## Protein abundance in human SW480 colorectal adenocarcinoma cells (1 to 438 of 7897)

SW480 is a human colorectal adenocarcinoma line derived from a primary tumour. It is routinely studied alongside SW620, which was established from a lymph node metastasis of the same cancer. The cells here were grown without any treatment.

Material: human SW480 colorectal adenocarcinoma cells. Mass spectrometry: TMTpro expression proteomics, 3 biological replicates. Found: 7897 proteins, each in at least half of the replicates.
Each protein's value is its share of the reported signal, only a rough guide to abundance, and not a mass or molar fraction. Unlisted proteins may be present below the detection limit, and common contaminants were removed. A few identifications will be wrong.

1. ENO1	1.1%
2. KRT18	0.97%
3. GAPDH	0.82%
4. HSP90AA1	0.77%
5. NPM1	0.77%
6. HSPA8	0.68%
7. H2BC21	0.64%
8. EEF1A1	0.62%
9. MYH9	0.57%
10. H4C1	0.54%
11. PLEC	0.54%
12. FLNA	0.53%
13. HSPD1	0.52%
14. NCL	0.45%
15. PKM	0.39%
16. ANXA2	0.36%
17. ACTN4	0.36%
18. EEF2	0.36%
19. LMNA	0.35%
20. KRT19	0.34%
21. H2AX	0.33%
22. H3C1	0.32%
23. HSPA5	0.31%
24. TUBB	0.31%
25. CFL1	0.31%
26. HSP90AB1	0.29%
27. PPIA	0.28%
28. STIP1	0.28%
29. HNRNPA2B1	0.28%
30. RPS2	0.28%
31. ATP5F1A	0.28%
32. HNRNPM	0.28%
33. ALDOA	0.27%
34. HNRNPU	0.27%
35. GPI	0.25%
36. EIF4A1	0.25%
37. RPS3A	0.25%
38. TPI1	0.25%
39. SLC25A5	0.24%
40. CLTC	0.24%
41. PGK1	0.24%
42. H1-4	0.24%
43. HSP90B1	0.24%
44. DYNC1H1	0.24%
45. LDHA	0.24%
46. TUBA1C	0.24%
47. HNRNPC	0.23%
48. LDHB	0.23%
49. RANBP2	0.23%
50. UBA1	0.23%
51. RRBP1	0.23%
52. RPS6	0.23%
53. HSPA9	0.22%
54. SPTAN1	0.22%
55. TRIM28	0.22%
56. FASN	0.21%
57. PDIA3	0.21%
58. RPL4	0.2%
59. TGM2	0.2%
60. LRPPRC	0.2%
61. SOD1	0.2%
62. RPL7A	0.2%
63. YWHAE	0.19%
64. PPIB	0.19%
65. LMNB1	0.19%
66. HSPE1	0.19%
67. RPS9	0.18%
68. HMGB1	0.18%
69. HSPA4	0.18%
70. RPS18	0.18%
71. NME2	0.18%
72. PHB1	0.18%
73. HNRNPK	0.18%
74. FKBP4	0.18%
75. RPL13	0.18%
76. CCT4	0.18%
77. CANX	0.18%
78. AHNAK	0.18%
79. PARP1	0.18%
80. RPS13	0.18%
81. CCT8	0.18%
82. RPL8	0.18%
83. PCBP1	0.17%
84. CCT5	0.17%
85. SSB	0.17%
86. RPS4X	0.17%
87. EEF1G	0.17%
88. DSP	0.17%
89. SPTBN1	0.17%
90. RPS27A	0.17%
91. PABPC1	0.17%
92. PCNA	0.17%
93. XRCC6	0.17%
94. P4HB	0.17%
95. EPRS1	0.16%
96. MSN	0.16%
97. YWHAQ	0.16%
98. CCT6A	0.16%
99. NONO	0.16%
100. HNRNPL	0.16%
101. TLN1	0.15%
102. RPL3	0.15%
103. CCT7	0.15%
104. DDX5	0.15%
105. RPL6	0.15%
106. RPS10	0.15%
107. CCT2	0.15%
108. TKT	0.15%
109. RPL7	0.15%
110. VDAC1	0.15%
111. MKI67	0.15%
112. RPS11	0.14%
113. SYNCRIP	0.14%
114. DHX9	0.14%
115. MDH2	0.14%
116. PRKDC	0.14%
117. FLNB	0.14%
118. HSPH1	0.13%
119. VCL	0.13%
120. RPL11	0.13%
121. CALR	0.13%
122. EIF5A	0.13%
123. EIF4G1	0.13%
124. SNRNP200	0.13%
125. RPL5	0.13%
126. CTNNA1	0.13%
127. CTNNB1	0.13%
128. RPL15	0.13%
129. RPS20	0.13%
130. RBP1	0.13%
131. PFN1	0.13%
132. RPS3	0.13%
133. GARS1	0.13%
134. RBMX	0.13%
135. VIM	0.13%
136. MDH1	0.13%
137. IMMT	0.12%
138. EIF2S3	0.12%
139. VCP	0.12%
140. TOP1	0.12%
141. SND1	0.12%
142. ILF3	0.12%
143. CCT3	0.12%
144. PHB2	0.12%
145. XRCC5	0.12%
146. TCP1	0.12%
147. YWHAZ	0.12%
148. GTF2I	0.12%
149. RPL14	0.12%
150. ANXA1	0.12%
151. RAN	0.12%
152. AHCY	0.12%
153. PAICS	0.12%
154. MCM4	0.11%
155. ATP1A1	0.11%
156. PRDX1	0.11%
157. TPM4	0.11%
158. HNRNPA1	0.11%
159. RPS19	0.11%
160. RPS7	0.11%
161. HNRNPD	0.11%
162. GART	0.11%
163. SUPT16H	0.11%
164. EIF3A	0.11%
165. TCOF1	0.11%
166. PSMD1	0.11%
167. S100A6	0.11%
168. ACTN1	0.11%
169. SFPQ	0.11%
170. RPL13A	0.11%
171. MATR3	0.11%
172. PDAP1	0.11%
173. RCC2	0.11%
174. DDX21	0.11%
175. TUFM	0.11%
176. PRPF8	0.11%
177. RPL24	0.11%
178. EZR	0.1%
179. NOLC1	0.1%
180. ATP5F1B	0.1%
181. TOP2A	0.1%
182. MTHFD1	0.1%
183. FUBP1	0.1%
184. TAGLN2	0.1%
185. RACK1	0.1%
186. SAE1	0.099%
187. TPR	0.098%
188. LASP1	0.098%
189. KHSRP	0.098%
190. PGD	0.098%
191. GSTP1	0.097%
192. MCM6	0.097%
193. BCAP31	0.096%
194. DDX39B	0.096%
195. CSE1L	0.096%
196. TFRC	0.096%
197. TXN	0.096%
198. HSPA1A	0.096%
199. PRMT1	0.095%
200. HYOU1	0.095%
201. GDI2	0.094%
202. PDIA4	0.093%
203. ATIC	0.092%
204. CSDE1	0.092%
205. GOT2	0.091%
206. TALDO1	0.091%
207. ARHGDIA	0.091%
208. CAD	0.09%
209. CLIC1	0.09%
210. EEF1D	0.09%
211. ACLY	0.088%
212. PA2G4	0.088%
213. RPS8	0.088%
214. IMPDH2	0.087%
215. LTA4H	0.086%
216. DLD	0.086%
217. RPL17	0.086%
218. NUMA1	0.086%
219. ATAD3A	0.086%
220. HUWE1	0.086%
221. RPL35A	0.085%
222. ILF2	0.085%
223. FH	0.085%
224. CAND1	0.085%
225. CHD4	0.084%
226. HNRNPR	0.084%
227. VIL1	0.084%
228. EIF4B	0.084%
229. MACROH2A1	0.083%
230. DDX3X	0.083%
231. HMGB3	0.083%
232. RPL34	0.082%
233. BZW1	0.082%
234. HNRNPA0	0.082%
235. EIF2S2	0.082%
236. MCM7	0.082%
237. RSL1D1	0.081%
238. HADHA	0.081%
239. EIF5B	0.08%
240. GANAB	0.08%
241. IGF2BP1	0.08%
242. IARS1	0.08%
243. SEPTIN9	0.08%
244. DDX46	0.08%
245. YWHAB	0.08%
246. HNRNPH1	0.079%
247. CBX3	0.079%
248. SHMT2	0.079%
249. SF3B2	0.079%
250. CAPRIN1	0.078%
251. DDX1	0.078%
252. SLC25A3	0.078%
253. TXNDC5	0.077%
254. AK2	0.077%
255. KPNB1	0.077%
256. SMARCA5	0.077%
257. UPF1	0.077%
258. TARS1	0.077%
259. COPA	0.076%
260. RPLP0	0.076%
261. DDB1	0.076%
262. RPL22	0.076%
263. RPL36A	0.076%
264. ANXA3	0.076%
265. CACYBP	0.075%
266. ANP32A	0.075%
267. PPL	0.075%
268. KARS1	0.074%
269. ACTC1	0.074%
270. PSMD2	0.074%
271. ASNS	0.074%
272. SERPINH1	0.073%
273. RPN1	0.073%
274. TRIM29	0.072%
275. IQGAP1	0.072%
276. ATP2A2	0.072%
277. PSMC2	0.072%
278. PRDX2	0.072%
279. MAPRE1	0.072%
280. IPO5	0.071%
281. ABCE1	0.071%
282. EIF3C	0.071%
283. RUVBL2	0.071%
284. EFTUD2	0.071%
285. TPT1	0.071%
286. TRAP1	0.071%
287. PSMD11	0.07%
288. H1-2	0.07%
289. DNMT1	0.07%
290. SRSF7	0.07%
291. PDIA6	0.07%
292. PPA1	0.07%
293. NASP	0.07%
294. STRAP	0.069%
295. RPL12	0.069%
296. EIF4A3	0.069%
297. YARS1	0.069%
298. GCN1	0.069%
299. DSTN	0.069%
300. SMC3	0.069%
301. HNRNPDL	0.069%
302. SLC3A2	0.068%
303. CAP1	0.068%
304. ACAT1	0.068%
305. RPS14	0.068%
306. AARS1	0.068%
307. PTBP1	0.068%
308. DPYSL2	0.068%
309. NUDC	0.067%
310. USP14	0.067%
311. SMC2	0.067%
312. HNRNPA3	0.067%
313. SF3B3	0.067%
314. ST13	0.067%
315. EIF4H	0.067%
316. EEF1B2	0.066%
317. DARS1	0.066%
318. BAZ1B	0.066%
319. GSPT1	0.066%
320. EIF3B	0.066%
321. USP5	0.066%
322. NPEPPS	0.066%
323. UBA2	0.066%
324. RAB1B	0.066%
325. MCM2	0.065%
326. RPL18A	0.065%
327. DHX15	0.065%
328. COPB2	0.065%
329. RPL32	0.065%
330. RPL19	0.064%
331. FEN1	0.064%
332. PSMA1	0.064%
333. BZW2	0.064%
334. H1-5	0.064%
335. MAT2A	0.064%
336. PSMA7	0.064%
337. ANXA5	0.064%
338. IDH2	0.064%
339. KTN1	0.063%
340. RPL10A	0.063%
341. STMN1	0.063%
342. NAA15	0.063%
343. GMPS	0.063%
344. TFAM	0.062%
345. SRP14	0.062%
346. RALY	0.062%
347. HNRNPUL2	0.062%
348. PSMC3	0.062%
349. MRTO4	0.062%
350. APMAP	0.061%
351. FUS	0.061%
352. TUBB4B	0.061%
353. PPM1G	0.061%
354. RPL9	0.06%
355. H2AC6	0.06%
356. PRKCSH	0.06%
357. RPS5	0.06%
358. SMC1A	0.06%
359. ARCN1	0.059%
360. EIF2S1	0.059%
361. YWHAG	0.059%
362. WDR1	0.058%
363. PDCD6IP	0.058%
364. RPA1	0.058%
365. SF3B1	0.058%
366. RARS1	0.058%
367. SRSF3	0.058%
368. VAPA	0.058%
369. EIF3G	0.058%
370. RPS16	0.058%
371. NSUN2	0.057%
372. HNRNPAB	0.057%
373. PYGB	0.057%
374. EIF4G2	0.057%
375. GSS	0.056%
376. CKAP5	0.056%
377. RPS24	0.056%
378. RPL23	0.056%
379. SRRT	0.056%
380. CCAR2	0.056%
381. MTA2	0.056%
382. NOP2	0.056%
383. ANXA6	0.056%
384. DDX18	0.055%
385. RPL26	0.055%
386. RTCB	0.055%
387. NAP1L1	0.055%
388. HDAC2	0.055%
389. SSRP1	0.055%
390. LGALS1	0.055%
391. ELAVL1	0.054%
392. SNRPF	0.054%
393. FKBP3	0.054%
394. ALDH18A1	0.054%
395. DNM1L	0.054%
396. PSIP1	0.054%
397. PSAT1	0.054%
398. LRRC59	0.054%
399. SSBP1	0.054%
400. YBX1	0.054%
401. MAGED2	0.054%
402. NARS1	0.054%
403. MARS1	0.054%
404. TIMM44	0.054%
405. PRPF6	0.053%
406. LMNB2	0.053%
407. RPS25	0.053%
408. PPP2R1A	0.053%
409. VBP1	0.053%
410. SRSF6	0.053%
411. PSMA4	0.053%
412. MAP4	0.053%
413. CHCHD3	0.052%
414. ACOT7	0.052%
415. EEA1	0.052%
416. DIAPH1	0.052%
417. IPO7	0.051%
418. MCM5	0.051%
419. MSH6	0.051%
420. RBM14	0.051%
421. PSMC6	0.051%
422. NOP56	0.051%
423. MSH2	0.05%
424. SDHA	0.05%
425. PARK7	0.05%
426. CHORDC1	0.05%
427. RPS12	0.05%
428. XPO1	0.05%
429. SERBP1	0.05%
430. RPL37	0.05%
431. OLA1	0.05%
432. PSMD6	0.05%
433. MCM3	0.05%
434. TLE3	0.05%
435. API5	0.05%
436. SNRPD2	0.049%
437. YWHAH	0.049%
438. CAPZB	0.049%

The simple-epithelium keratins KRT18 and KRT19 rank among the most abundant proteins, marking the cells' epithelial origin. Glycolytic enzymes, chaperones, histones and nucleolar proteins such as nucleophosmin and nucleolin make up most of the rest of the top.